EIF3B (Eukaryotic translation initiation factor 3 subunit B), Equus caballus

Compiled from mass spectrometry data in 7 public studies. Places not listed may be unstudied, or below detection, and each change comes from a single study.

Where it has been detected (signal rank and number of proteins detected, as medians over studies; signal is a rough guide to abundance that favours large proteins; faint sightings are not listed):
myofibroblasts  no. 300 of 3200 (1 study)
superficial digital flexor tendon  no. 930 of 4600 (1 study)
common digital extensor tendon  no. 1000 of 3800 (1 study)
right ventricle  no. 1200 of 4600 (1 study)
articular cartilage  no. 970 of 3000 (1 study)
deep digital flexor tendon  no. 1100 of 3900 (1 study)
right atrium  no. 1100 of 3900 (2 studies, 1100 to 1200)
left ventricle  no. 1200 of 3600 (2 studies, 1100 to 1300)
left atrium  no. 1300 of 3100 (3 studies, 1000 to 1400)
endometrium  no. 1400 of 2000 (1 study)